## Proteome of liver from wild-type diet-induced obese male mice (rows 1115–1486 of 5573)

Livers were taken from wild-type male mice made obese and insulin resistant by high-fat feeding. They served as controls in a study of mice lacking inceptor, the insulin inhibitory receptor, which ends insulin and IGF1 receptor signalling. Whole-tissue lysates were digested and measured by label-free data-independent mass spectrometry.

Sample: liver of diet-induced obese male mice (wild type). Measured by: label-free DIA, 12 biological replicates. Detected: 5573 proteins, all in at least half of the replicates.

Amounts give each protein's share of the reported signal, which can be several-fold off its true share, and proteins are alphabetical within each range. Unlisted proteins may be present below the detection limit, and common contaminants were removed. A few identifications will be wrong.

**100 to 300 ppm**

| gene | name |
| --- | --- |
| Abhd12 | Lysophosphatidylserine lipase ABHD12 |
| Acad9 | Complex I assembly factor ACAD9, mitochondrial |
| Acta2 | Isoform of P62737, Actin, aortic smooth muscle |
| Actn2 | Alpha-actinin-2 |
| Adi1 | Acireductone dioxygenase |
| Akr1c20 | Aldo_ket_red domain-containing protein |
| Anp32a | Acidic leucine-rich nuclear phosphoprotein 32 family member A |
| Anxa2 | Annexin A2 |
| Aox1 | Aldehyde oxidase 1 |
| Ap3b1 | AP-3 complex subunit beta-1 |
| Arrb2 | Beta-arrestin-2 |
| Asah1 | Acid ceramidase |
| Atp11c | Phospholipid-transporting ATPase 11C |
| Bbox1 | Gamma-butyrobetaine dioxygenase |
| Cap1 | Adenylyl cyclase-associated protein 1 |
| Capn2 | Calpain-2 catalytic subunit |
| Ccdc25 | Coiled-coil domain-containing protein 25 |
| Cct7 | T-complex protein 1 subunit eta |
| Ces1c | Carboxylesterase 1C |
| Col6a3 | Collagen, type VI, alpha 3 |
| Cradd | Death domain-containing protein CRADD |
| Crkl | Crk-like protein |
| Crot | Peroxisomal carnitine O-octanoyltransferase |
| Ctnnb1 | Catenin beta-1 |
| Ctsa | Lysosomal protective protein |
| Cyp2b9 | Cytochrome P450 2B9 |
| Cyp2c23 | Cytochrome P450 2C44 |
| Cyp2c54 | Cytochrome P450 2C54 |
| Dera | Deoxyribose-phosphate aldolase |
| Dhdh | Trans-1,2-dihydrobenzene-1,2-diol dehydrogenase |
| Ece1 | Endothelin-converting enzyme 1 |
| Eif3c | Eukaryotic translation initiation factor 3 subunit C |
| Eif4ebp1 | Eukaryotic translation initiation factor 4E-binding protein 1 |
| Eif4g1 | Eukaryotic translation initiation factor 4 gamma 1 |
| Eprs1 | Bifunctional glutamate/proline--tRNA ligase |
| Fam50a | Protein FAM50A |
| G3bp2 | Ras GTPase-activating protein-binding protein 2 |
| Galk1 | Galactokinase |
| Gm4951 | IRG-type G domain-containing protein |
| Gnpnat1 | Glucosamine 6-phosphate N-acetyltransferase |
| Gpt2 | Alanine aminotransferase 2 |
| Hdhd2 | Haloacid dehalogenase-like hydrolase domain-containing protein 2 |
| Hdlbp | Vigilin |
| Hnrnpm | Heterogeneous nuclear ribonucleoprotein M |
| Hsd17b12 | Very-long-chain 3-oxoacyl-CoA reductase |
| Hsd17b2 | Estradiol 17-beta-dehydrogenase 2 |
| Ighg2c | Isoform of F6TQW2, Immunoglobulin heavy constant gamma 2C |
| Isoc1 | Isochorismatase domain-containing protein 1 |
| Mbl2 | Mannose-binding protein C |
| Mbnl2 | Muscleblind-like protein 2 |
| Metap1 | Methionine aminopeptidase 1 |
| Mettl7a1 | Isoform of Q8C6B0, Methyltransf_11 domain-containing protein |
| Mpdu1 | Mannose-P-dolichol utilization defect 1 protein |
| Mrps28 | Small ribosomal subunit protein bS1m |
| Mtarc1 | Mitochondrial amidoxime-reducing component 1 |
| Myg1 | MYG1 exonuclease |
| Nars1 | Asparagine--tRNA ligase, cytoplasmic |
| Nat8f5 | Probable N-acetyltransferase family 8 member 5 |
| Ndufb6 | NADH dehydrogenase [ubiquinone] 1 beta subcomplex subunit 6 |
| Ndufs7 | NADH dehydrogenase [ubiquinone] iron-sulfur protein 7, mitochondrial |
| Nfs1 | Cysteine desulfurase |
| Nfu1 | NFU1 iron-sulfur cluster scaffold homolog, mitochondrial |
| Nomo1 | BOS complex subunit NOMO1 |
| Nudt12 | NAD-capped RNA hydrolase NUDT12 |
| Nutf2 | Nuclear transport factor 2 |
| Ociad1 | OCIA domain-containing protein 1 |
| Oplah | 5-oxoprolinase |
| Ostf1 | Osteoclast-stimulating factor 1 |
| Pbld2 | Phenazine biosynthesis-like domain-containing protein 2 |
| Pex11a | Peroxisomal membrane protein 11A |
| Pex11g | Peroxisomal membrane protein 11C |
| Pgp | Glycerol-3-phosphate phosphatase |
| Pitpna | Phosphatidylinositol transfer protein alpha isoform |
| Pnpt1 | Polyribonucleotide nucleotidyltransferase 1, mitochondrial |
| Ppcs | Phosphopantothenate--cysteine ligase |
| Ppp1r7 | Protein phosphatase 1 regulatory subunit 7 |
| Prelp | Prolargin |
| Prodh | Proline dehydrogenase 1, mitochondrial |
| Psma1 | Proteasome subunit alpha type-1 |
| Psmc5 | 26S proteasome regulatory subunit 8 |
| Psmd3 | 26S proteasome non-ATPase regulatory subunit 3 |
| Psmd5 | 26S proteasome non-ATPase regulatory subunit 5 |
| Purb | Transcriptional regulator protein Pur-beta |
| Rps14 | Small ribosomal subunit protein uS11 |
| RTRAF | RNA transcription, translation and transport factor protein |
| S100a9 | Protein S100-A9 |
| Samhd1 | Deoxynucleoside triphosphate triphosphohydrolase SAMHD1 |
| Sec24a | Isoform of Q3U2P1, Protein transport protein Sec24A |
| Sf3b1 | Splicing factor 3B subunit 1 |
| Sirt5 | NAD-dependent protein deacylase sirtuin-5, mitochondrial |
| Skp1 | S-phase kinase-associated protein 1 |
| Slc25a10 | Mitochondrial dicarboxylate carrier |
| Slc25a20 | Mitochondrial carnitine/acylcarnitine carrier protein |
| Slc38a4 | Sodium-coupled neutral amino acid transporter 4 |
| Slc7a2 | Cationic amino acid transporter 2 |
| Sptan1 | Isoform of P16546, Spectrin alpha chain, non-erythrocytic 1 |
| Sri | Sorcin |
| Srrm2 | Serine/arginine repetitive matrix protein 2 |
| Synj2bp | Synaptojanin-2-binding protein |
| Tmem160 | Transmembrane protein 160 |
| Tor1aip2 | Torsin-1A-interacting protein 2 |
| Tpd52l2 | Isoform of Q9CYZ2, Tumor protein D54 |
| Tpp1 | Tripeptidyl-peptidase 1 |
| Tstd3 | Thiosulfate sulfurtransferase/rhodanese-like domain-containing protein 3 |
| Ttc38 | Tetratricopeptide repeat protein 38 |
| Txn2 | Thioredoxin, mitochondrial |
| Ufc1 | Ubiquitin-fold modifier-conjugating enzyme 1 |
| Ulk1 | Serine/threonine-protein kinase ULK1 |
| Urod | Uroporphyrinogen decarboxylase |
| Uso1 | General vesicular transport factor p115 |
| Usp9x | Isoform of P70398, Ubiquitinyl hydrolase 1 |
| Vcl | Vinculin |

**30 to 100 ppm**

| gene | protein name |
| --- | --- |
| A1cf | APOBEC1 complementation factor |
| Aadat | Kynurenine/alpha-aminoadipate aminotransferase, mitochondrial |
| Abcb7 | Iron-sulfur clusters transporter ABCB7, mitochondrial |
| Abhd6 | Monoacylglycerol lipase ABHD6 |
| Abracl | Costars family protein ABRACL |
| Acacb | Acetyl-CoA carboxylase 2 |
| Acad8 | Isobutyryl-CoA dehydrogenase, mitochondrial |
| Acadsb | Short/branched chain specific acyl-CoA dehydrogenase, mitochondrial |
| Acnat1 | Acyl-coenzyme A amino acid N-acyltransferase 1 |
| Acp1 | Low molecular weight phosphotyrosine protein phosphatase |
| Acsf3 | Malonate--CoA ligase ACSF3, mitochondrial |
| Acsm5 | Acyl-coenzyme A synthetase ACSM5, mitochondrial |
| Actn1 | Isoform of Q7TPR4, Alpha-actinin cytoskeletal isoform |
| Acy3 | N-acyl-aromatic-L-amino acid amidohydrolase (carboxylate-forming) |
| Afmid | Kynurenine formamidase |
| Ambp | Protein AMBP |
| Anxa11 | Annexin A11 |
| Anxa7 | Annexin A7 |
| Aox3 | Aldehyde oxidase 3 |
| Ap2b1 | AP-2 complex subunit beta |
| Apoc2 | Apolipoprotein C-II |
| Apoo | MICOS complex subunit Mic26 |
| Arcn1 | Coatomer subunit delta |
| Arfgap2 | ADP-ribosylation factor GTPase-activating protein 2 |
| Arpc1a | Actin-related protein 2/3 complex subunit 1A |
| Arpc4 | Actin-related protein 2/3 complex subunit 4 |
| Asrgl1 | Isoaspartyl peptidase/L-asparaginase |
| Atl2 | Atlastin-2 |
| Atp6v0d1 | V-type proton ATPase subunit d 1 |
| Atp6v1e1 | V-type proton ATPase subunit E 1 |
| Auh | Methylglutaconyl-CoA hydratase, mitochondrial |
| Azgp1 | Zinc-alpha-2-glycoprotein |
| Bclaf1 | Bcl-2-associated transcription factor 1 |
| Blmh | Bleomycin hydrolase |
| Bola2 | BolA-like protein 2 |
| Bpnt1 | Isoform of Q9Z0S1, 3'(2'),5'-bisphosphate nucleotidase 1 |
| Btd | Biotinidase |
| Ca1 | Carbonic anhydrase 1 |
| Casp7 | Caspase-7 |
| Ccdc22 | Coiled-coil domain-containing protein 22 |
| Ccdc51 | Mitochondrial potassium channel |
| Cct3 | T-complex protein 1 subunit gamma |
| Cd1d1 | Isoform of P11609, Antigen-presenting glycoprotein CD1d1 |
| Cdc42ep1 | Isoform of Q91W92, CRIB domain-containing protein |
| Cenpv | Centromere protein V |
| Ces1e | Carboxylesterase 1E |
| Chchd3 | MICOS complex subunit Mic19 |
| Clic4 | Chloride intracellular channel protein 4 |
| Clint1 | Isoform of Q99KN9, Clathrin interactor 1 |
| Clptm1l | Lipid scramblase CLPTM1L |
| Clybl | Citramalyl-CoA lyase, mitochondrial |
| Cnbp | CCHC-type zinc finger nucleic acid binding protein |
| Cobll1 | Cordon-bleu protein-like 1 |
| Col18a1 | Collagen alpha-1(XVIII) chain |
| Commd3 | COMM domain-containing protein 3 |
| Cope | Coatomer subunit epsilon |
| Cops3 | COP9 signalosome complex subunit 3 |
| Coq6 | Ubiquinone biosynthesis monooxygenase COQ6, mitochondrial |
| Cp | Isoform of Q61147, Ceruloplasmin |
| Cpne3 | Copine-3 |
| Crat | Carnitine O-acetyltransferase |
| Crmp1 | Dihydropyrimidinase-related protein 1 |
| Csnk2b | Casein kinase II subunit beta |
| Ctsl | Procathepsin L |
| Cul2 | Cullin-2 |
| Cxadr | Coxsackievirus and adenovirus receptor homolog |
| Cyp2c70 | Cytochrome P450 2C70 |
| Cyp4b1 | Cytochrome P450 4B1 |
| Cyp4v2 | Cytochrome P450 4V2 |
| Dad1 | Dolichyl-diphosphooligosaccharide--protein glycosyltransferase subunit DAD1 |
| Dcakd | Dephospho-CoA kinase domain-containing protein |
| Dctn1 | Dynactin subunit 1 |
| Ddb1 | DNA damage-binding protein 1 |
| Ddi2 | Protein DDI1 homolog 2 |
| Ddx17 | Probable ATP-dependent RNA helicase DDX17 |
| Ddx3x | ATP-dependent RNA helicase DDX3X |
| Dhrs7 | Dehydrogenase/reductase SDR family member 7 |
| Diaph1 | Protein diaphanous homolog 1 |
| Dnajc3 | DnaJ homolog subfamily C member 3 |
| Dpp3 | Dipeptidyl peptidase 3 |
| Dpysl2 | Dihydropyrimidinase-related protein 2 |
| Ecpas | Proteasome adapter and scaffold protein ECM29 |
| Eif2b1 | Translation initiation factor eIF2B subunit alpha |
| Eif3k | Eukaryotic translation initiation factor 3 subunit K |
| Eif4h | Eukaryotic translation initiation factor 4H |
| Enpep | Glutamyl aminopeptidase |
| Enpp1 | Ectonucleotide pyrophosphatase/phosphodiesterase family member 1 |
| Entpd5 | Ectonucleoside triphosphate diphosphohydrolase 5 |
| Epb41l2 | Isoform of O70318, FERM domain-containing protein |
| Eppk1 | Epiplakin |
| Eps8l2 | Epidermal growth factor receptor kinase substrate 8-like protein 2 |
| Ergic1 | Endoplasmic reticulum-Golgi intermediate compartment protein 1 |
| Erp29 | Endoplasmic reticulum resident protein 29 |
| Fads2 | Acyl-CoA 6-desaturase |
| Fahd1 | Oxaloacetate tautomerase FAHD1, mitochondrial |
| Fam98b | Protein FAM98B |
| Fdft1 | Squalene synthase |
| Flad1 | FAD synthase |
| Flna | Filamin-A |
| Fxn | Frataxin, mitochondrial |
| G6pdx | Glucose-6-phosphate 1-dehydrogenase X |
| Gabarapl1 | Gamma-aminobutyric acid receptor-associated protein-like 1 |
| Gale | UDP-glucose 4-epimerase |
| Gclm | Glutamate--cysteine ligase regulatory subunit |
| Gcn1 | Stalled ribosome sensor GCN1 |
| Gda | Guanine deaminase |
| Get3 | ATPase GET3 |
| Gfm1 | Elongation factor G, mitochondrial |
| Gfus | GDP-L-fucose synthase |
| Gldc | Glycine dehydrogenase (decarboxylating), mitochondrial |
| Gna11 | Guanine nucleotide-binding protein subunit alpha-11 |
| Gnb1 | Guanine nucleotide-binding protein G(I)/G(S)/G(T) subunit beta-1 |
| Gpam | Glycerol-3-phosphate acyltransferase 1, mitochondrial |
| Gphn | Gephyrin |
| Gpr37 | Prosaposin receptor GPR37 |
| Grpel1 | GrpE protein homolog 1, mitochondrial |
| Gusb | Beta-glucuronidase |
| H1-0 | Histone H1.0 |
| H2-D1 | H-2 class I histocompatibility antigen, D-B alpha chain |
| Hsd3b5 | NADPH-dependent 3-keto-steroid reductase Hsd3b5 |
| Hspa4 | Isoform of Q61316, Heat shock 70 kDa protein 4 |
| Hypk | Huntingtin-interacting protein K |
| Iars1 | Isoleucine--tRNA ligase, cytoplasmic |
| Idh3g | Isocitrate dehydrogenase [NAD] subunit gamma 1, mitochondrial |
| Ipo7 | Importin-7 |
| Isoc2a | Isochorismatase domain-containing protein 2A |
| Keg1 | Glycine N-acyltransferase-like protein Keg1 |
| Khsrp | Far upstream element-binding protein 2 |
| Kng1 | Kininogen-1 |
| Kpnb1 | Importin subunit beta-1 |
| Lamp2 | Lysosome-associated membrane glycoprotein 2 |
| Lamtor5 | Ragulator complex protein LAMTOR5 |
| Lclat1 | Lysocardiolipin acyltransferase 1 |
| Lmf1 | Lipase maturation factor 1 |
| Lonp2 | Lon protease homolog 2, peroxisomal |
| Lpp | Lipoma-preferred partner homolog |
| Lrpprc | Leucine-rich PPR motif-containing protein, mitochondrial |
| Mapkapk2 | MAP kinase-activated protein kinase 2 |
| Mbl1 | Mannose-binding protein A |
| Mecr | Enoyl-[acyl-carrier-protein] reductase, mitochondrial |
| Mia2 | Melanoma inhibitory activity protein 2 |
| Mlec | Malectin |
| Mrpl19 | Large ribosomal subunit protein bL19m |
| Mrpl45 | Large ribosomal subunit protein mL45 |
| Mrpl47 | Large ribosomal subunit protein uL29m |
| Mrpl50 | Large ribosomal subunit protein mL50 |
| Mrpl53 | Large ribosomal subunit protein mL53 |
| Mrpl58 | Large ribosomal subunit protein mL62 |
| Msn | Moesin |
| Mtm1 | Myotubularin |
| Mtnd1 | NADH-ubiquinone oxidoreductase chain 1 |
| Mtx2 | Metaxin-2 |
| Mvk | Mevalonate kinase |
| Myo1c | Unconventional myosin-Ic |
| Naca | Nascent polypeptide-associated complex subunit alpha, muscle-specific form |
| Ndufa5 | NADH dehydrogenase [ubiquinone] 1 alpha subcomplex subunit 5 |
| Ndufb8 | NADH dehydrogenase [ubiquinone] 1 beta subcomplex subunit 8, mitochondrial |
| Npc2 | NPC intracellular cholesterol transporter 2 |
| Nras | GTPase NRas |
| Nucb1 | Nucleobindin-1 |
| Nudt21 | Cleavage and polyadenylation specificity factor subunit 5 |
| Nudt7 | Peroxisomal coenzyme A diphosphatase NUDT7 |
| Ormdl2 | ORM1-like protein 2 |
| Pals2 | Protein PALS2 |
| Pcbd2 | Isoform of Q9CZL5, 4a-hydroxytetrahydrobiopterin dehydratase |
| Pdcd4 | Programmed cell death protein 4 |
| Pdcd5 | Programmed cell death protein 5 |
| Pdcd6ip | Programmed cell death 6-interacting protein |
| Pdlim1 | PDZ and LIM domain protein 1 |
| Pdxk | Pyridoxal kinase |
| Pex14 | Peroxisomal membrane protein PEX14 |
| Pex16 | Peroxisomal membrane protein PEX16 |
| Pex19 | Peroxisomal biogenesis factor 19 |
| Pfkfb1 | 6-phosphofructo-2-kinase/fructose-2,6-bisphosphatase 1 |
| Pfkm | ATP-dependent 6-phosphofructokinase, muscle type |
| Pls1 | Plastin-1 |
| Pmpca | Mitochondrial-processing peptidase subunit alpha |
| Pmvk | Phosphomevalonate kinase |
| Poldip2 | Polymerase delta-interacting protein 2 |
| Ppp2cb | Serine/threonine-protein phosphatase 2A catalytic subunit beta isoform |
| Ppp2r5c | Serine/threonine-protein phosphatase 2A 56 kDa regulatory subunit gamma isoform |
| Preb | Guanine nucleotide-exchange factor SEC12 |
| Prkar1a | cAMP-dependent protein kinase type I-alpha regulatory subunit |
| Prkra | Interferon-inducible double-stranded RNA-dependent protein kinase activator A |
| Prpsap1 | Phosphoribosyl pyrophosphate synthase-associated protein 1 |
| Prrc1 | Protein PRRC1 |
| Psma2 | Proteasome subunit alpha type-2 |
| Psmb1 | Proteasome subunit beta type-1 |
| Psmb7 | Proteasome subunit beta type-7 |
| Psmc2 | 26S proteasome regulatory subunit 7 |
| Psmc6 | 26S proteasome regulatory subunit 10B |
| Psme2 | Proteasome activator complex subunit 2 |
| Psmf1 | Proteasome inhibitor PI31 subunit |
| Ptpn6 | Tyrosine-protein phosphatase non-receptor type 6 |
| Pxmp2 | Peroxisomal membrane protein 2 |
| Pycr3 | Pyrroline-5-carboxylate reductase 3 |
| Rab18 | Ras-related protein Rab-18 |
| Rab1a | Ras-related protein Rab-1A |
| Rab7a | Ras-related protein Rab-7a |
| Rad23a | UV excision repair protein RAD23 homolog A |
| Rbbp4 | Histone-binding protein RBBP4 |
| Rbks | Ribokinase |
| Rdh11 | Retinol dehydrogenase 11 |
| Rpl31 | Large ribosomal subunit protein eL31 |
| Rpl36a | Large ribosomal subunit protein eL42 |
| Rps24 | Small ribosomal subunit protein eS24 |
| Rtf2 | Replication termination factor 2 |
| Rtn4 | Reticulon-4 |
| Ruvbl1 | RuvB-like 1 |
| Scly | Selenocysteine lyase |
| Scpep1 | Retinoid-inducible serine carboxypeptidase |
| Sdf2 | Stromal cell-derived factor 2 |
| Sec14l3 | SEC14-like 3 (S. cerevisiae) |
| Sec22b | Vesicle-trafficking protein SEC22b |
| Sec24d | Sec24-related gene family, member D (S. cerevisiae) |
| Sec61a1 | Protein transport protein Sec61 subunit alpha isoform 1 |
| Septin10 | Septin-10 |
| Sfxn2 | Sideroflexin-2 |
| Slc16a1 | Monocarboxylate transporter 1 |
| Slc25a12 | Electrogenic aspartate/glutamate antiporter SLC25A12, mitochondrial |
| Slc35a3 | Isoform of Q8R1T4, UDP-N-acetylglucosamine transporter |
| Slc37a4 | MFS domain-containing protein |
| Sltm | SAFB-like transcription modulator |
| Smu1 | WD40 repeat-containing protein SMU1 |
| Snx9 | Sorting nexin-9 |
| Soat2 | Sterol O-acyltransferase 2 |
| Sod3 | Extracellular superoxide dismutase [Cu-Zn] |
| Sorbs1 | Isoform of Q62417, Sorbin and SH3 domain-containing protein 1 |
| Sorbs2 | Sorbin and SH3 domain-containing protein 2 |
| Srm | Spermidine synthase |
| Srp54 | Signal recognition particle subunit SRP54 |
| Srp68 | Signal recognition particle subunit SRP68 |
| Srp9 | Signal recognition particle 9 kDa protein |
| Srsf1 | Serine/arginine-rich splicing factor 1 |
| Srsf5 | Serine/arginine-rich splicing factor 5 |
| Stt3b | Dolichyl-diphosphooligosaccharide--protein glycosyltransferase subunit STT3B |
| Sult1b1 | Sulfotransferase 1B1 |
| Syap1 | Synapse-associated protein 1 |
| Tagln2 | Transgelin-2 |
| Tapt1 | Transmembrane anterior posterior transformation protein 1 |
| Thrsp | Thyroid hormone-inducible hepatic protein |
| Thyn1 | Thymocyte nuclear protein 1 |
| Timm13 | Mitochondrial import inner membrane translocase subunit Tim13 |
| Tmed4 | Transmembrane emp24 domain-containing protein 4 |
| Tmed5 | Transmembrane emp24 domain-containing protein 5 |
| Tmsb4x | Thymosin beta-4 |
| Tpt1 | Translationally-controlled tumor protein |
| Tram1 | Translocating chain-associated membrane protein 1 |
| Twf1 | Twinfilin-1 |
| Uba7 | Ubiquitin-like modifier-activating enzyme 7 |
| Ube2d3 | Ubiquitin-conjugating enzyme E2 D3 |
| Ugt1a6b | UDP-glucuronosyltransferase |
| Ugt2b34 | UDP-glucuronosyltransferase |
| Ugt3a2 | UDP-glucuronosyltransferase 3A2 |
| Utrn | Utrophin |
| Vapb | Vesicle-associated membrane protein-associated protein B |
| Vim | Vimentin |
| Vps45 | Vacuolar protein sorting-associated protein 45 |
| Vwa5a | von Willebrand factor A domain-containing protein 5A |
| Znf219 | Zinc finger protein 219 |